Metabolites identified in pooled tissues of purple nutsedge (Cyperus rotundus)

Cyperus rotundus, or purple nutsedge, is a perennial sedge that spreads by underground tubers. It is a widespread weed and is also used in traditional medicine. Extracts from several of its tissues were pooled and analysed by liquid chromatography with tandem mass spectrometry, and compounds were named by matching fragment spectra to reference libraries.

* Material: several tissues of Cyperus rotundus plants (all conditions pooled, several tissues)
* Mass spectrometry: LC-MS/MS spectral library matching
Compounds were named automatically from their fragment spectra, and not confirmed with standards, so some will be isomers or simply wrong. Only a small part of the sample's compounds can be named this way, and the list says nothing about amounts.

3-O-Methylquercetin; 5'-Methylthioadenosine; 5-O-Caffeoyl-4-O-sinapoylquinic acid; Arginine; Choline; Epigallocatechin; Jaranol; Loliolide; Methionine; Pantothenic acid; Phe-Phe; Riboflavin; Sinapic acid; Syringetin; Syringic acid; Thr-Phe; Tryptophan; Vicenin 2.

The matches combine primary metabolites, such as amino acids, choline, pantothenic acid and riboflavin, with phenolics typical of plants: hydroxycinnamic and benzoic acids, a caffeoyl-sinapoyl quinic ester, flavonols such as syringetin and 3-O-methylquercetin, and the flavone C-glycoside vicenin 2. The sesquiterpenes for which the tubers are best known are not detected among these matches, so the list is a partial sample of the metabolome.